PHYHIP Phytanoyl-CoA 2-hydroxylase interacting protein in Macaca fascicularis

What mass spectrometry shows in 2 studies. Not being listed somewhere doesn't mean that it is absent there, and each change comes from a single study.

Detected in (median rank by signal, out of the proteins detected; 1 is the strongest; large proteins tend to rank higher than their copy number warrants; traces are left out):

- cerebral cortex: #470 of 5300 (1 study)
- spinal cord: #1500 of 5200 (1 study)

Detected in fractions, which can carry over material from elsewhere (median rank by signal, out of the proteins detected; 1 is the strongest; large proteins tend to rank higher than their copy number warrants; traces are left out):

- cerebral cortex, synaptosomes: #1200 of 7900 (1 study)